# lasI – Acyl-homoserine-lactone synthase, Pseudomonas aeruginosa

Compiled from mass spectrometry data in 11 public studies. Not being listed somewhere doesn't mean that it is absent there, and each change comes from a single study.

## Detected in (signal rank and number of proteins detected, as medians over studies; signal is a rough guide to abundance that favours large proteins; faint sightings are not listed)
• cultured cells (Pseudomonas aeruginosa with Pseudomonas phage phiKZ)  rank 1200 of 3000 (2 studies, 1200 to 1300)
• cultured cells  rank 1400 of 3500 (8 studies, middle half 1200 to 2600)
• cultured cells (Pseudomonas aeruginosa with Pseudomonas phage WCHPA-P1)  rank 2200 of 3400 (1 study)

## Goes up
• Pseudomonas aeruginosa clinical isolate LESB58 grown in cation-adjusted Mueller-Hinton broth | hydrogen peroxide (2 h) vs untreated 2 h control | 1.6-fold (n=4)
• Pseudomonas aeruginosa clinical isolate LESlike1 grown in cation-adjusted Mueller-Hinton broth | hydrogen peroxide (2 h) vs untreated 2 h control | 2.9-fold (n=4)
• Pseudomonas aeruginosa PAO1 cells grown in LB | lon disruption mutant vs wild type, at 0 min after spectinomycin | 2.1-fold (n=3)

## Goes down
• Pseudomonas aeruginosa clinical isolate LESB58 grown in cation-adjusted Mueller-Hinton broth | aztreonam (4 h) vs untreated 4 h control | 1.9-fold (n=4)
• Pseudomonas aeruginosa clinical isolate LESB58 grown in cation-adjusted Mueller-Hinton broth | piperacillin (4 h) vs untreated 4 h control | 1.9-fold (n=4)
• Pseudomonas aeruginosa UCBPP-PA14 cells in MOPS minimal medium | 24 h carbon starvation (after nitrogen starvation) vs 48 h nitrogen starvation | 5.3-fold (n=4)
• Pseudomonas aeruginosa UCBPP-PA14 cells in MOPS minimal medium | nutrient-replete growth vs 48 h nitrogen starvation | 1.5-fold (n=4)